Negative-mode metabolite panel of newly formed red blood cells from wild-type mice

Wild-type male C57BL/6 mice were injected with biotin to tag all circulating red cells. Eight days later, the untagged red cells, which had formed after the injection and are therefore young, were collected as the fraction that did not bind streptavidin beads. The mice had been bled one day after labelling to stimulate new red cell production.

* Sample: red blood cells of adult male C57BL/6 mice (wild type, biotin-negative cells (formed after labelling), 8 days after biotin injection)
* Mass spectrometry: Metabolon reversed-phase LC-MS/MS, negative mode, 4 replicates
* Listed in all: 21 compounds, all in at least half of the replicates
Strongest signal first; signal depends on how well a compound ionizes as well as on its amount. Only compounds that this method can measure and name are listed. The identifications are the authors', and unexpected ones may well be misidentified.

* Palmitic acid
* Oleic acid
* Myristic acid
* Arachidonic acid
* Linoleic acid
* 2,3-Diphosphoglyceric acid
* FA 12:0
* DHA
* FA 8:0
* FA 20:3
* Nonanoic acid
* LPE 20:4 (tentative)
* Arginine
* LPE 18:1
* FA 10:0
* FA 14:1
* Fructose 1,6-bisphosphate or Glucose 1,6-bisphosphate
* Hypoxanthine
* Histidine
* Cholic acid
* FA 6:0

Free fatty acids in red cell extracts can partly arise from lipid breakdown during handling.